**TSTD3 – Sulfurtransferase, Equus caballus**

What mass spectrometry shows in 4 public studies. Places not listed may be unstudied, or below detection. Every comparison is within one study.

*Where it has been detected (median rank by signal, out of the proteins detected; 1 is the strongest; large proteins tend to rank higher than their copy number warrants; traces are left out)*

- right atrium; rank 460 of 3000 (1 study)
- left atrium; rank 490 of 2800 (2 studies, 340 to 640)
- left ventricle; rank 840 of 2700 (1 study)
- myofibroblasts; rank 1900 of 3200 (1 study)
- superficial digital flexor tendon; rank 2500 of 4600 (1 study)